yihD (Protein YihD) in Escherichia coli

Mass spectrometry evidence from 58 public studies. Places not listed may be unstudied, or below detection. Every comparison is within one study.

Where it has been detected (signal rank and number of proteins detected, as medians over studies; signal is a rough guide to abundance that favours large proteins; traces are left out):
* cultured cells (Escherichia coli with Piromyces finnis)  #390 of 1600 (1 study)
* cultured cells (Escherichia coli with Escherichia virus T7)  #620 of 2700 (1 study)
* cultured cells (Escherichia coli with Eggerthella lenta)  #510 of 1300 (1 study)
* cultured cells  #650 of 1800 (52 studies, middle half 450 to 820)
* cultured cells (Escherichia coli with Escherichia phage hildybeyeler)  #760 of 2400 (1 study)
* biofilm  #1700 of 2600 (1 study)

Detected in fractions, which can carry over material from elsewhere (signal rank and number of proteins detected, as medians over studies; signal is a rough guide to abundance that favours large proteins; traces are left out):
* cultured cells, insoluble fraction  #530 of 2100 (1 study)

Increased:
* early stationary phase vs exponential phase — Escherichia coli K-12 DH5α cells grown in M9LB medium — 1.7x (n=3)
* exponential phase vs lag phase — OOPS interphase (protein-RNA adducts) from UV-cross-linked Escherichia coli K-12 DH5α cells grown in M9LB medium — 1.4x (n=3)
* early stationary phase vs exponential phase — OOPS interphase (protein-RNA adducts) from UV-cross-linked Escherichia coli K-12 DH5α cells grown in M9LB medium — 1.5x (n=3)
* hfq deletion vs wild type — Escherichia coli K-12 MG1655 cells grown in Gutnick minimal medium and nitrogen-starved for 24 h — 1.5x (n=3)
* nitroxoline-resistant mutant M7 vs wild type — Escherichia coli ATCC 25922 grown to early stationary phase in Mueller-Hinton broth — 1.7x (n=4)
* 0.5 mM IPTG vs no IPTG, phaB plasmid — engineered E. coli strain MX203 cultures — 1.6x (n=3)

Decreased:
* aerobic vs anaerobic growth, wild type — uropathogenic Escherichia coli CFT073 cells grown in MOPS glucose minimal medium — 2.4x (n=3)
* aerobic vs anaerobic growth, wild type — Escherichia coli K-12 MG1655 cells grown in MOPS glucose minimal medium — 1.6x (n=3)
* 90 min outgrowth vs stationary phase (0 min) — Escherichia coli K-12 cells growing in LB — 38x (n=2)
* K4M* strain vs K4e parental strain, during mevalonate production — engineered formatotrophic Escherichia coli K4 strains carrying the mevalonate pathway plasmid — 2x (n=4)
* evolved K4Me1 vs K4e parental strain, during mevalonate production — engineered formatotrophic Escherichia coli K4 strains carrying the mevalonate pathway plasmid — 1.9x (n=4)
* evolved K4Me2 vs K4e parental strain, during mevalonate production — engineered formatotrophic Escherichia coli K4 strains carrying the mevalonate pathway plasmid — 3x (n=4)
* K4M* strain vs K4e parental strain — engineered formatotrophic Escherichia coli K4 strains — 1.9x (n=3)
* evolved K4Me2 vs K4e parental strain — engineered formatotrophic Escherichia coli K4 strains — 2.2x (n=3)

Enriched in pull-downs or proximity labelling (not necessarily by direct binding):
* probe A-PM-P2 50 µM vs DMSO — probe-labelled Escherichia coli K-12 cells, avidin pull-down — 2.7x (n=4)
* DXPS-ABP 1 adduct pull-down vs biotin control — pull-downs from Escherichia coli MG1655 lysate with immobilized DXPS-ABP 1 adducts — 16x (n=3, technical repeats)